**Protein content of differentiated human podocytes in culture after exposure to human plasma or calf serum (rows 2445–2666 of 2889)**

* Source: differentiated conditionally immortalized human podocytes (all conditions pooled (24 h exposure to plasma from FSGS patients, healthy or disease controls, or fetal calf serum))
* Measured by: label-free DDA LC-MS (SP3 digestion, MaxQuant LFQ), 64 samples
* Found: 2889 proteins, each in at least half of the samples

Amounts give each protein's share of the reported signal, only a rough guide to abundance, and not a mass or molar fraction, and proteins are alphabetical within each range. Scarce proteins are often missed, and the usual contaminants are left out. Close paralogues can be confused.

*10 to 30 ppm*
ACP1 (Low molecular weight phosphotyrosine protein phosphatase); ACSS2 (Acetyl-coenzyme A synthetase, cytoplasmic); ACTR10 (Actin-related protein 10); ACYP1 (Acylphosphatase-1); ADISSP (Adipose-secreted signaling protein); AKAP13 (A-kinase anchor protein 13); ALDH1A3 (Retinaldehyde dehydrogenase 3); ALDH3A2 (Aldehyde dehydrogenase family 3 member A2); AMPH (Amphiphysin); ANAPC7 (Anaphase-promoting complex subunit 7).
AP1G2 (AP-1 complex subunit gamma-like 2); ARFGAP2 (ADP-ribosylation factor GTPase-activating protein 2); ARMC1 (Armadillo repeat-containing protein 1); ARMCX1 (Armadillo repeat-containing X-linked protein 1); ATG7 (Ubiquitin-like modifier-activating enzyme ATG7); ATL2 (Atlastin-2); ATP13A3 (Polyamine-transporting ATPase 13A3); ATP6AP1 (V-type proton ATPase subunit S1); BCKDHA (2-oxoisovalerate dehydrogenase subunit alpha, mitochondrial); BCKDK (Branched-chain alpha-ketoacid dehydrogenase kinase).
BICD2 (Protein bicaudal D homolog 2); BNIP1 (Vesicle transport protein SEC20); BRD4 (Bromodomain-containing protein 4); BST1 (ADP-ribosyl cyclase/cyclic ADP-ribose hydrolase 2); CACNA2D1 (Voltage-dependent calcium channel subunit alpha-2/delta-1); CAPNS1 (Calpain small subunit 1); CBL (E3 ubiquitin-protein ligase CBL); CCN1 (CCN family member 1); CDK5RAP3 (CDK5 regulatory subunit-associated protein 3); CDK9 (Cyclin-dependent kinase 9).
CHMP6 (Charged multivesicular body protein 6); CPNE2 (Copine-2); CPSF1 (Cleavage and polyadenylation specificity factor subunit 1); DDX54 (ATP-dependent RNA helicase DDX54); DHX16 (Pre-mRNA-splicing factor ATP-dependent RNA helicase DHX16); DNAJC11 (DnaJ homolog subfamily C member 11); DOP1B (Protein DOP1B); EIF2B2 (Translation initiation factor eIF2B subunit beta); EIF2D (Eukaryotic translation initiation factor 2D); EMG1 (Ribosomal RNA small subunit methyltransferase NEP1).
EPHB2 (Ephrin type-B receptor 2); ERLEC1 (Endoplasmic reticulum lectin 1); EXOC5 (Exocyst complex component 5); FADS3 (Fatty acid desaturase 3); FRYL (Protein furry homolog-like); GNPNAT1 (Glucosamine 6-phosphate N-acetyltransferase); GPR89B/GPR89A (Golgi pH regulator B); GSDMD (Gasdermin-D); H6PD (GDH/6PGL endoplasmic bifunctional protein); HDGFL3 (Hepatoma-derived growth factor-related protein 3).
HTT (Huntingtin); IDH3G (Isocitrate dehydrogenase [NAD] subunit gamma, mitochondrial); IPO4 (Importin-4); ISOC1 (Isochorismatase domain-containing protein 1); IWS1 (Protein IWS1 homolog); JMJD6 (Bifunctional arginine demethylase and lysyl-hydroxylase JMJD6); JPT1 (Jupiter microtubule associated homolog 1); JUN (Transcription factor Jun); KCTD4 (BTB/POZ domain-containing protein KCTD4); KIRREL1 (Kin of IRRE-like protein 1).
LRRC57 (Leucine-rich repeat-containing protein 57); MAP4K5 (Mitogen-activated protein kinase kinase kinase kinase 5); MICU1 (Calcium uptake protein 1, mitochondrial); MMP14 (Matrix metalloproteinase-14); MRPL53 (Large ribosomal subunit protein mL53); MRPS14 (Small ribosomal subunit protein uS14m); MRPS17 (Small ribosomal subunit protein uS17m); MRPS30 (Large ribosomal subunit protein mL65); NAT14 (Probable N-acetyltransferase 14); NDUFS7 (NADH dehydrogenase [ubiquinone] iron-sulfur protein 7, mitochondrial).
NEDD4 (E3 ubiquitin-protein ligase NEDD4); NMD3 (60S ribosomal export protein NMD3); NMNAT1 (Nicotinamide/nicotinic acid mononucleotide adenylyltransferase 1); NOL11 (Nucleolar protein 11); NOP16 (Nucleolar protein 16); NUP133 (Nuclear pore complex protein Nup133); OGA (Protein O-GlcNAcase); OGFRL1 (Opioid growth factor receptor-like protein 1); PARP14 (Protein mono-ADP-ribosyltransferase PARP14); PDCD4 (Programmed cell death protein 4).
PDP1 ([Pyruvate dehydrogenase [acetyl-transferring]]-phosphatase 1, mitochondrial); PEX11B (Peroxisomal membrane protein 11B); PIK3C2A (Phosphatidylinositol 4-phosphate 3-kinase C2 domain-containing subunit alpha); PLSCR1 (Phospholipid scramblase 1); PREP (Prolyl endopeptidase); QRICH1 (Transcriptional regulator QRICH1); RAB12 (Ras-related protein Rab-12); RABGAP1 (Rab GTPase-activating protein 1); RABGEF1 (Rab5 GDP/GTP exchange factor); RABL3 (Rab-like protein 3).
RNF20 (E3 ubiquitin-protein ligase BRE1A); RRAD (GTP-binding protein RAD); RRP15 (RRP15-like protein); SCAF4 (SR-related and CTD-associated factor 4); SEC23B (Protein transport protein Sec23B); SEPTIN6 (Septin-6); SHOC2 (Leucine-rich repeat protein SHOC-2); SIPA1L3 (Signal-induced proliferation-associated 1-like protein 3); SLAIN2 (SLAIN motif-containing protein 2); SLC25A12 (Electrogenic aspartate/glutamate antiporter SLC25A12, mitochondrial).
SLC37A4 (Glucose-6-phosphate exchanger SLC37A4); SMARCD2 (SWI/SNF-related matrix-associated actin-dependent regulator of chromatin subfamily D member 2); SMG9 (Nonsense-mediated mRNA decay factor SMG9); SOAT1 (Sterol O-acyltransferase 1); STK26 (Serine/threonine-protein kinase 26); TBC1D2 (TBC1 domain family member 2A); TELO2 (Telomere length regulation protein TEL2 homolog); TIPRL (TIP41-like protein); TOP2B (DNA topoisomerase 2-beta); TOR4A (Torsin-4A).
TRIM56 (E3 ubiquitin-protein ligase TRIM56); TTLL12 (Tubulin--tyrosine ligase-like protein 12); UBA5 (Ubiquitin-like modifier-activating enzyme 5); UBASH3B (Ubiquitin-associated and SH3 domain-containing protein B); UBE3C (Ubiquitin-protein ligase E3C); UFM1 (Ubiquitin-fold modifier 1); UGGT2 (UDP-glucose:glycoprotein glucosyltransferase 2); UQCC2 (Ubiquinol-cytochrome c reductase complex assembly factor 2); UROD (Uroporphyrinogen decarboxylase); USP24 (Ubiquitin carboxyl-terminal hydrolase 24).
VPS26C (Vacuolar protein sorting-associated protein 26C); VPS33B (Vacuolar protein sorting-associated protein 33B); VPS36 (Vacuolar protein-sorting-associated protein 36); VPS45 (Vacuolar protein sorting-associated protein 45); VTI1B (Vesicle transport through interaction with t-SNAREs homolog 1B); WASHC4 (WASH complex subunit 4); WDR12 (Ribosome biogenesis protein WDR12).

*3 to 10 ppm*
AARSD1 (Alanyl-tRNA editing protein Aarsd1); AGL (Glycogen debranching enzyme); ANKLE2 (Ankyrin repeat and LEM domain-containing protein 2); BCL10 (B-cell lymphoma/leukemia 10); CC2D1A (Coiled-coil and C2 domain-containing protein 1A); CCDC93 (Coiled-coil domain-containing protein 93); CCNB1 (G2/mitotic-specific cyclin-B1); CD74 (HLA class II histocompatibility antigen gamma chain); CMTR1 (Cap-specific mRNA (nucleoside-2'-O-)-methyltransferase 1); CNOT3 (CCR4-NOT transcription complex subunit 3); COX7A2 (Cytochrome c oxidase subunit 7A2, mitochondrial); CSNK1D (Casein kinase I isoform delta); CSTF2T/CSTF2 (Cleavage stimulation factor subunit 2 tau variant).
CUL4A (Cullin-4A); CUX1 (Homeobox protein cut-like 1); CYP27A1 (Sterol 26-hydroxylase, mitochondrial); DDX20 (Probable ATP-dependent RNA helicase DDX20); DHODH (Dihydroorotate dehydrogenase (quinone), mitochondrial); DHX30 (ATP-dependent RNA helicase DHX30); DPF2 (Zinc finger protein ubi-d4); DYNLL2 (Dynein light chain 2, cytoplasmic); EDIL3 (EGF-like repeat and discoidin I-like domain-containing protein 3); EFNB1 (Ephrin-B1); EIF3F (Eukaryotic translation initiation factor 3 subunit F); FASTKD2 (FAST kinase domain-containing protein 2, mitochondrial); FDFT1 (Squalene synthase).
GALNT1 (Polypeptide N-acetylgalactosaminyltransferase 1); GLT8D1 (Glycosyltransferase 8 domain-containing protein 1); GNPDA2 (Glucosamine-6-phosphate deaminase 2); GSTM1/GSTM4 (Glutathione S-transferase Mu 1); HSD17B11 (Estradiol 17-beta-dehydrogenase 11); IDI1 (Isopentenyl-diphosphate Delta-isomerase 1); IRF3 (Interferon regulatory factor 3); LPCAT3 (Lysophospholipid acyltransferase 5); MAD1L1 (Mitotic spindle assembly checkpoint protein MAD1); MANBA (Beta-mannosidase); MBNL1 (Muscleblind-like protein 1); METTL3 (N(6)-adenosine-methyltransferase catalytic subunit METTL3); MRPL40 (Large ribosomal subunit protein mL40).
MRPL49 (Large ribosomal subunit protein mL49); MVK (Mevalonate kinase); NDUFA4 (Cytochrome c oxidase subunit NDUFA4); NECTIN2 (Nectin-2); NF1 (Neurofibromin); NUP188 (Nucleoporin NUP188); NUP35 (Nucleoporin NUP35); PAF1 (RNA polymerase II-associated factor 1 homolog); PDCD5 (Programmed cell death protein 5); PKN1 (Serine/threonine-protein kinase N1); POGLUT2 (Protein O-glucosyltransferase 2); PPFIA1 (Liprin-alpha-1); PPIH (Peptidyl-prolyl cis-trans isomerase H).
PREB (Guanine nucleotide-exchange factor SEC12); RAP2B (Ras-related protein Rap-2b); RAVER1 (Ribonucleoprotein PTB-binding 1); RBM15 (RNA-binding protein 15); RBM26 (RNA-binding protein 26); RRAGC/RRAGD (Ras-related GTP-binding protein C); SDF2 (Stromal cell-derived factor 2); SIL1 (Nucleotide exchange factor SIL1); SIN3A (Paired amphipathic helix protein Sin3a); SLC27A4 (Long-chain fatty acid transport protein 4); SLC33A1 (Acetyl-coenzyme A transporter 1); SLC7A1 (High affinity cationic amino acid transporter 1); SMG8 (Nonsense-mediated mRNA decay factor SMG8).
SMS (Spermine synthase); SNX8 (Sorting nexin-8); SP100 (Nuclear autoantigen Sp-100); SPC25 (Kinetochore protein Spc25); SREK1 (Splicing regulatory glutamine/lysine-rich protein 1); STAG1 (Cohesin subunit SA-1); STK4 (Serine/threonine-protein kinase 4); STX16 (Syntaxin-16); TAOK3 (Serine/threonine-protein kinase TAO3); THUMPD3 (tRNA (guanine(6)-N(2))-methyltransferase THUMP3); TIMM23B/TIMM23 (Mitochondrial import inner membrane translocase subunit Tim23B); TNPO2 (Transportin-2); TOMM7 (Mitochondrial import receptor subunit TOM7 homolog).
TRAPPC3 (Trafficking protein particle complex subunit 3); TRIM26 (Tripartite motif-containing protein 26); TRIP10 (Cdc42-interacting protein 4); TRIP12 (E3 ubiquitin-protein ligase TRIP12); TUBGCP2 (Gamma-tubulin complex component 2); TUBGCP3 (Gamma-tubulin complex component 3); UBE2E2/UBE2E3 (Ubiquitin-conjugating enzyme E2 E2); UBE2T (Ubiquitin-conjugating enzyme E2 T); UBE4A (Ubiquitin conjugation factor E4 A); UTP14A (U3 small nucleolar RNA-associated protein 14 homolog A); UTP4 (U3 small nucleolar RNA-associated protein 4 homolog); VAV2 (Guanine nucleotide exchange factor VAV2); VPS18 (Vacuolar protein sorting-associated protein 18 homolog).
VPS4A (Vacuolar protein sorting-associated protein 4A); VPS51 (Vacuolar protein sorting-associated protein 51 homolog); WDR3 (WD repeat-containing protein 3); YARS2 (Tyrosine--tRNA ligase, mitochondrial).